Title: Chlorocebus sabaeus AKAP13 (A-kinase anchoring protein 13) [A0A0D9RXC2]

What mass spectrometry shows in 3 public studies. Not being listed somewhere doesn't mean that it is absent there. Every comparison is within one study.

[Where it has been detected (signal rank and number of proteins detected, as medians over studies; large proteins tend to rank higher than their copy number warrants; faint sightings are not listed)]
Vero E6 cells (Chlorocebus sabaeus with Severe acute respiratory syndrome coronavirus 2) — rank 670 of 5200 (2 studies, 620 to 730)
Vero E6 cells — rank 750 of 5100 (2 studies, 580 to 910)
COS-7 cells — rank 3000 of 7900 (1 study)